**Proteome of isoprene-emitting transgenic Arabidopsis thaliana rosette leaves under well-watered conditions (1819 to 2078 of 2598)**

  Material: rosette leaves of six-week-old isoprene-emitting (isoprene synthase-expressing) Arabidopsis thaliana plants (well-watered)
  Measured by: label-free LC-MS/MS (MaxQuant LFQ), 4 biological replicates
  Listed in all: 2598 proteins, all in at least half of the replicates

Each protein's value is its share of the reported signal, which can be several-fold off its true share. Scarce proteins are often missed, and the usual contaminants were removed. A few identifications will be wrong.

gene,description,amount (ppm),seen_in
HOP2,Hsp70-Hsp90 organizing protein 2,27,4/4
RER3,"Protein RETICULATA-RELATED 3, chloroplastic",27,3/4
RSZ22A/RSZ22,Serine/arginine-rich splicing factor RSZ22A,27,3/4
PYR4,"Dihydroorotase, mitochondrial",26,3/4
SHM2,"Serine hydroxymethyltransferase 2, mitochondrial",26,4/4
CLMP1,Protein CLMP1,26,4/4
CKA4,"Casein kinase II subunit alpha-4, chloroplastic",26,3/4
RPL28A,Large ribosomal subunit protein eL28z,26,4/4
PYRD,"Riboflavin biosynthesis protein PYRD, chloroplastic",26,4/4
NPF8.1,Protein NRT1/ PTR FAMILY 8.1,26,4/4
QPT,"Nicotinate-nucleotide pyrophosphorylase [carboxylating], chloroplastic",26,4/4
BSL2,Serine/threonine-protein phosphatase BSL2,26,4/4
At3g02760,"Histidine--tRNA ligase, cytoplasmic",26,4/4
LYM2,LysM domain-containing GPI-anchored protein 2,26,4/4
BGLU26,"Beta-glucosidase 26, peroxisomal",26,3/4
At5g66090,Cell wall integrity/stress response component,26,4/4
rpoC2,DNA-directed RNA polymerase subunit beta'',26,4/4
VIP1/VIP2,Inositol hexakisphosphate and diphosphoinositol-pentakisphosphate kinase VIP1,26,4/4
MVD1,"Diphosphomevalonate decarboxylase MVD1, peroxisomal",26,3/4
FAHD1,"Oxaloacetate tautomerase FAHD1, mitochondrial",26,3/4
IPMS1,"2-isopropylmalate synthase 1, chloroplastic",26,4/4
At2g35010,"Thioredoxin O1, mitochondrial",26,4/4
At1g75280,Isoflavone reductase homolog P3,26,4/4
CESA3,Cellulose synthase A catalytic subunit 3 [UDP-forming],25,4/4
PXG3,Probable peroxygenase 3,25,3/4
MES3,Methylesterase 3,25,4/4
PUR5,"Phosphoribosylformylglycinamidine cyclo-ligase, chloroplastic",25,4/4
PGL3,"6-phosphogluconolactonase 3, chloroplastic",25,3/4
UGT72B1,UDP-glycosyltransferase 72B1,25,3/4
PSRP6,Large ribosomal subunit protein cL38,25,3/4
FAX2,"Protein FATTY ACID EXPORT 2, chloroplastic",25,4/4
GGPPS1,"Heterodimeric geranylgeranyl pyrophosphate synthase large subunit 1, chloroplastic",25,4/4
VPS52,Vacuolar protein sorting-associated protein 52 A,25,2/4
At5g19860,Uncharacterized protein,25,3/4
UGT74C1,UDP-glycosyltransferase 74C1,25,4/4
ycf3,Photosystem I assembly protein Ycf3,25,2/4
AT2G04039.2,,25,4/4
At3g51140,DnaJ (DUF3353),25,4/4
PCK1,Phosphoenolpyruvate carboxykinase (ATP) 1,25,4/4
RP1,"Pyruvate, phosphate dikinase regulatory protein 1, chloroplastic",25,4/4
RBP45B,Polyadenylate-binding protein RBP45B,25,3/4
At5g08650,"Translation factor GUF1 homolog, chloroplastic",25,4/4
At1g31730,AP-4 complex subunit epsilon,25,4/4
At2g34040,Apoptosis inhibitory protein 5 (API5),25,4/4
AT5G11720.1,,25,4/4
At2g33255,Haloacid dehalogenase-like hydrolase domain-containing protein At2g33255,25,3/4
At4g36530,AT4G36530 protein,25,4/4
SSL9,Protein STRICTOSIDINE SYNTHASE-LIKE 9,25,3/4
AT3G50590.1,,24,4/4
KDSB,"3-deoxy-manno-octulosonate cytidylyltransferase, mitochondrial",24,4/4
TFCA,Tubulin-folding cofactor A,24,3/4
RGP5,Probable UDP-arabinopyranose mutase 5,24,4/4
HIR1,Hypersensitive-induced response protein 1,24,3/4
At3g17940,Aldose 1-epimerase,24,4/4
SYP132,Syntaxin-132,24,4/4
AP1M2,AP-1 complex subunit mu-2,24,3/4
At1g52780,RING-type E3 ubiquitin transferase,24,4/4
SOT16,Cytosolic sulfotransferase 16,24,4/4
PHB1,"Prohibitin-1, mitochondrial",24,4/4
At4g29120,"Probable 3-hydroxyisobutyrate dehydrogenase-like 1, mitochondrial",24,4/4
AP17,AP-2 complex subunit sigma,24,3/4
PDAT1,Phospholipid:diacylglycerol acyltransferase 1,24,4/4
ndhJ,"NAD(P)H-quinone oxidoreductase subunit J, chloroplastic",24,3/4
ASA2,"Anthranilate synthase alpha subunit 2, chloroplastic",24,3/4
FAMT,Farnesoic acid carboxyl-O-methyltransferase,24,3/4
CYP97A3,"Protein LUTEIN DEFICIENT 5, chloroplastic",24,3/4
At3g11400,Eukaryotic translation initiation factor 3 subunit like protein,24,3/4
At5g21060,Homoserine dehydrogenase,24,4/4
At2g33590,CRL1,24,4/4
SMT1,Cycloartenol-C-24-methyltransferase,24,4/4
BRO1,Vacuolar-sorting protein BRO1,24,4/4
At5g13850,Nascent polypeptide-associated complex subunit alpha-like protein 3,23,4/4
PCNA/PCNA2,Proliferating cellular nuclear antigen 1,23,3/4
DRP3A,Dynamin-related protein 3A,23,4/4
At2g43630,Nucleusenvelope protein,23,4/4
CRR6,"Protein CHLORORESPIRATORY REDUCTION 6, chloroplastic",23,4/4
AT5G60160.1,,23,4/4
At3g03980,"NADPH-dependent aldehyde reductase-like protein, chloroplastic",23,4/4
HLB1,Protein HLB1,23,3/4
LTO1,Thiol-disulfide oxidoreductase LTO1,23,4/4
At1g52730,Serine-threonine kinase receptor-associated protein,23,4/4
AT4G12320.1,,23,4/4
NDB2,"External alternative NAD(P)H-ubiquinone oxidoreductase B2, mitochondrial",23,3/4
UEV1D,Ubiquitin-conjugating enzyme E2 variant 1D,23,4/4
PKP3,"Plastidial pyruvate kinase 3, chloroplastic",23,4/4
CHUP1,"Protein CHUP1, chloroplastic",23,3/4
At3g07320,"glucan endo-1,3-beta-D-glucosidase",23,4/4
APS4,"ATP sulfurylase 4, chloroplastic",23,3/4
PSP,"Phosphoserine phosphatase, chloroplastic",23,4/4
At2g21160,Translocon-associated protein subunit alpha,23,2/4
RABA1A,Ras-related protein RABA1a,23,4/4
OEP80,"Outer envelope protein 80, chloroplastic",23,3/4
ABCF4,ABC transporter F family member 4,23,4/4
At5g39590,(thale cress) hypothetical protein,23,4/4
RABB1B,Ras-related protein RABB1b,23,4/4
At1g67360,REF/SRPP-like protein At1g67360,23,3/4
FDC2,"Ferredoxin C 2, chloroplastic",23,3/4
HIR4,Hypersensitive-induced response protein 4,22,4/4
CDKA-1,Cyclin-dependent kinase A-1,22,3/4
VHA-a2,V-type proton ATPase subunit a2,22,3/4
UGT71B1,UDP-glycosyltransferase 71B1,22,4/4
FHY1,"Flavin mononucleotide hydrolase 1, chloroplatic",22,4/4
At3g62580,Late embryogenesis abundant protein (LEA) family protein,22,3/4
At3g11880,AT3g11880/F26K24_17,22,4/4
ADK2,Adenylate kinase 3,22,4/4
HSP90-6,"Heat shock protein 90-6, mitochondrial",22,4/4
SSL12,Protein STRICTOSIDINE SYNTHASE-LIKE 12,22,4/4
HISN2,"Histidine biosynthesis bifunctional protein hisIE, chloroplastic",22,4/4
CSN3,COP9 signalosome complex subunit 3,22,3/4
SQD2,Sulfoquinovosyl transferase SQD2,22,4/4
PMI1,Protein PLASTID MOVEMENT IMPAIRED 1,22,3/4
PAI2/PAI1,"N-(5'-phosphoribosyl)anthranilate isomerase 2, chloroplastic",22,4/4
PLSP1,Chloroplast processing peptidase,22,4/4
ACA2/ACA7,"Calcium-transporting ATPase 2, plasma membrane-type",22,4/4
GRXS12,"Monothiol glutaredoxin-S12, chloroplastic",22,3/4
MAMYB,Transcription factor MAMYB,22,4/4
RABA2A,Ras-related protein RABA2a,22,4/4
ATR2,NADPH--cytochrome P450 reductase 2,22,3/4
At1g72640,At1g72640,22,4/4
EBM,Mannosylglycoprotein endo-beta-mannosidase,22,3/4
GLX2-4,"Probable hydroxyacylglutathione hydrolase 2, chloroplastic",22,4/4
PAL3,Phenylalanine ammonia-lyase 3,22,4/4
UREG,Urease accessory protein G,22,3/4
At2g37500,"Arginine biosynthesis bifunctional protein ArgJ, chloroplastic",22,4/4
At5g65950,Uncharacterized protein At5g65950,22,2/4
MIK2,MDIS1-interacting receptor like kinase 2,22,4/4
ABCC2,"ABC transporter D family member 2, chloroplastic",22,4/4
TOM20-2,Mitochondrial import receptor subunit TOM20-2,22,4/4
At5g61970,Signal recognition particle subunit SRP68,22,4/4
At4g12830,AT4g12830/T20K18_180,22,4/4
MIC60,"MICOS complex subunit MIC60, mitochondrial",22,4/4
FLAP1,"FLUCTUATING-LIGHT-ACCLIMATION protein 1, chloroplastic",22,3/4
At2g14880,DM2 domain-containing protein,22,4/4
At1g77060,"Carboxyvinyl-carboxyphosphonate phosphorylmutase, chloroplastic",22,4/4
S-ACP-DES5,"Stearoyl-[acyl-carrier-protein] 9-desaturase 5, chloroplastic",21,3/4
RPN3B,26S proteasome non-ATPase regulatory subunit 3 homolog B,21,3/4
At1g44820,At1g44820,21,4/4
At1g16350,Inosine-5'-monophosphate dehydrogenase 2,21,4/4
STL2P,SEC12-like protein 2,21,4/4
DHDPS2/DHDPS1,"4-hydroxy-tetrahydrodipicolinate synthase 2, chloroplastic",21,4/4
UGT89C1,Flavonol 7-O-rhamnosyltransferase,21,3/4
PSD3,Phosphatidylserine decarboxylase proenzyme 3,21,4/4
FIS1A,Mitochondrial fission 1 protein A,21,4/4
LIR1,"Light-regulated protein 1, chloroplastic",21,3/4
MVP1,Inactive GDSL esterase/lipase-like protein 25,21,4/4
PLR1,"Pyridoxal reductase, chloroplastic",21,4/4
PAE3,Pectin acetylesterase 3,21,4/4
DRP2A,Dynamin-2A,21,4/4
RPS31,Small ribosomal subunit protein bTHXc,21,4/4
ACBP4,Acyl-CoA-binding domain-containing protein 4,21,3/4
RH38,DEAD-box ATP-dependent RNA helicase 38,21,4/4
At3g19010,Fe2OG dioxygenase domain-containing protein,21,4/4
GLPK,Glycerol kinase,21,4/4
EXLB1,Expansin-like B1,21,3/4
DRG1/DRG2,Developmentally-regulated G-protein 1,21,3/4
PRP8A/PRP8B,Pre-mRNA-processing-splicing factor 8A,21,4/4
PTEN2A,"Phosphatidylinositol 3,4,5-trisphosphate 3-phosphatase and protein-tyrosine-phosphatase PTEN2A",21,4/4
AT4G38350.1,,21,4/4
ABCF1,ABC transporter F family member 1,21,4/4
HIPL1,HIPL1 protein,21,3/4
MES10,Methylesterase 10,21,3/4
RBSK,Ribokinase,21,3/4
GUN4,"Tetrapyrrole-binding protein, chloroplastic",21,4/4
FTSZ1,"Cell division protein FtsZ homolog 1, chloroplastic",21,3/4
At2g30170,Probable protein phosphatase 2C 26,21,4/4
SG1,"protein SLOW GREEN 1, chloroplastic",21,4/4
GET3B,ATPase GET3B,21,3/4
CAS1,Cycloartenol synthase,21,3/4
PGIP1,Polygalacturonase inhibitor 1,20,3/4
At4g39680,SAP domain-containing protein,20,4/4
At3g01060,Lysine-tRNA ligase,20,3/4
At3g08943,ARM repeat superfamily protein,20,4/4
At1g71480,Nuclear transport factor 2 (NTF2) family protein,20,3/4
At3g07470,DUF538 family protein,20,3/4
At1g22430,Alcohol dehydrogenase-like 1,20,4/4
FMT,Clustered mitochondria protein,20,4/4
KING1,SNF1-related protein kinase regulatory subunit gamma-1,20,3/4
AT5G08540.1,,20,4/4
RABA1B,Ras-related protein RABA1b,20,3/4
RPL14A,Large ribosomal subunit protein eL14z,20,2/4
MKK2,Mitogen-activated protein kinase kinase 2,20,3/4
4CL1,4-coumarate--CoA ligase 1,20,4/4
ABH1,Nuclear cap-binding protein subunit 1,20,4/4
CSY2,"Citrate synthase 2, peroxisomal",20,4/4
FAX3,"Protein FATTY ACID EXPORT 3, chloroplastic",20,4/4
NSP5,Thiohydroximate-O-sulfate sulfur/sulfate-lyase (nitrile-forming) NSP5,20,4/4
ASA1,"Anthranilate synthase alpha subunit 1, chloroplastic",20,4/4
At4g03200,Uncharacterized protein At4g03200,20,4/4
At2g34930,Disease resistance family protein / LRR family protein,20,4/4
VPS32.2/VPS32.1,Vacuolar protein sorting-associated protein 32 homolog 2,20,3/4
At5g61240,Cf-5 disease resistance protein-like,20,4/4
PRP39-1,Pre-mRNA-processing factor 39-1,20,3/4
FC2,"Ferrochelatase-2, chloroplastic",20,4/4
At1g52600,Signal peptidase complex catalytic subunit SEC11,20,4/4
At5g03900,"Uncharacterized protein At5g03900, chloroplastic",20,4/4
NFS2,"Cysteine desulfurase 1, chloroplastic",20,3/4
SSU3,3-isopropylmalate dehydratase small subunit 3,20,4/4
At3g62820,Pectinesterase inhibitor domain-containing protein,20,4/4
SRP-54C/SRP-54A,Signal recognition particle subunit SRP54 3,19,4/4
CP33,"RNA-binding protein CP33, chloroplastic",19,3/4
VTE4,"Tocopherol O-methyltransferase, chloroplastic",19,4/4
PAB4,Polyadenylate-binding protein 4,19,3/4
IMPA1,Importin subunit alpha-1,19,4/4
RPS29A,Small ribosomal subunit protein uS14z/uS14y/uS14x,19,4/4
ARF3,ADP-ribosylation factor 3,19,2/4
SEC8,Exocyst complex component SEC8,19,4/4
PBP1/PBP2,PYK10-binding protein 1,19,3/4
IBR3,Probable acyl-CoA dehydrogenase IBR3,19,4/4
FPGS1,Folylpolyglutamate synthase,19,4/4
At1g76810,Translation initiation factor IF-2 like protein,19,3/4
GSTU18,Glutathione S-transferase U18,19,4/4
SNX1,Sorting nexin 1,19,4/4
RANBP1A,Ran-binding protein 1 homolog a,19,4/4
CYCLASE2,Cyclase-like protein 2,19,4/4
RPS12C,Small ribosomal subunit protein eS12y,19,4/4
NTF2B,Nuclear transport factor 2B,19,3/4
At3g01660,At3g01660,19,4/4
FYPP3,Phytochrome-associated serine/threonine-protein phosphatase 3,19,3/4
NHL1,NDR1/HIN1-like protein 1,19,3/4
At2g17972,Expressed protein,19,2/4
At4g29680,Alkaline-phosphatase-like family protein,19,4/4
GAMMA-ADR,AP-1 complex subunit gamma-1,19,4/4
At1g51160,Trafficking protein particle complex subunit,19,4/4
AT5G65760.1,,19,3/4
At5g49555,Pyridine nucleotide-disulfide oxidoreductase domain-containing protein 2,19,3/4
CHLI2,"Magnesium-chelatase subunit ChlI-2, chloroplastic",19,4/4
GNAT8,GCN5-related N-acetyltransferase 8,19,3/4
ndhO,"NAD(P)H-quinone oxidoreductase subunit O, chloroplastic",19,2/4
GYRA,"DNA gyrase subunit A, chloroplastic/mitochondrial",18,4/4
GLN1-3,Glutamine synthetase cytosolic isozyme 1-3,18,3/4
At3g13560,"Glucan endo-1,3-beta-glucosidase 4",18,3/4
At2g42770,Expressed protein,18,3/4
NAPRT2,Nicotinate phosphoribosyltransferase 2,18,4/4
At2g41040,"Uncharacterized methyltransferase At2g41040, chloroplastic",18,3/4
STT3B,Dolichyl-diphosphooligosaccharide--protein glycosyltransferase subunit STT3B,18,4/4
CPP1,"Protein CHAPERONE-LIKE PROTEIN OF POR1, chloroplastic",18,3/4
TRX5,Thioredoxin H5,18,4/4
At1g08160,Uncharacterized protein At1g08160,18,4/4
At4g28400,Probable protein phosphatase 2C 58,18,4/4
TET3,Tetraspanin-3,18,3/4
PSA2,"Protein PHOTOSYSTEM I ASSEMBLY 2, chloroplastic",18,3/4
At5g18470,Bulb-type lectin domain-containing protein,18,4/4
SAC9,Probable phosphoinositide phosphatase SAC9,18,2/4
ILL4,IAA-amino acid hydrolase ILR1-like 4,18,4/4
PTAC12,"Protein PLASTID TRANSCRIPTIONALLY ACTIVE 12, chloroplastic",18,2/4
At3g02420,AT3g02420/F16B3_5,18,4/4
At4g24350,Phosphorylase superfamily protein,18,4/4
At1g67680,Signal recognition particle subunit SRP72,18,4/4
At1g21350,At1g21350,18,4/4
MCCA,"Methylcrotonoyl-CoA carboxylase subunit alpha, mitochondrial",18,4/4
MRSA2,Peptide methionine sulfoxide reductase A2,17,2/4
At5g20060,Alpha/beta-Hydrolases superfamily protein,17,4/4
BRR2A,DExH-box ATP-dependent RNA helicase DExH12,17,4/4
CXXS1,Thioredoxin-like protein CXXS1,17,4/4
PLGG1,"Plastidal glycolate/glycerate translocator 1, chloroplastic",17,3/4
NAT6,Nucleobase-ascorbate transporter 6,17,3/4
PLDGAMMA1,Phospholipase D gamma 1,17,4/4
REC2,Protein REDUCED CHLOROPLAST COVERAGE 2,17,4/4
ABCB25,"ABC transporter B family member 25, mitochondrial",17,4/4
SBE2.2,"1,4-alpha-glucan-branching enzyme 2-2, chloroplastic/amyloplastic",17,4/4